lon-2, Lon protease in Pseudomonas putida

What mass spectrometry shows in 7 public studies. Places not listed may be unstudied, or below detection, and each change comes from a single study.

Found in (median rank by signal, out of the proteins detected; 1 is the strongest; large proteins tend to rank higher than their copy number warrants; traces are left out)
  cultured cells — rank 150 of 1800 (7 studies, 130 to 290)

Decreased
  Pseudomonas putida KT2440 engineered strain 2595; 24 h vs 8 h in deepwell plates: 1.6× (n=3)
  Pseudomonas putida KT2440 engineered strain 2595; 48 h vs 8 h in deepwell plates: 1.7× (n=3)
  Pseudomonas putida KT2440 isoprenol-producing CRISPRi strains; CRISPRi of PP_0812, PP_0815 vs control strain: 1.5× (n=3)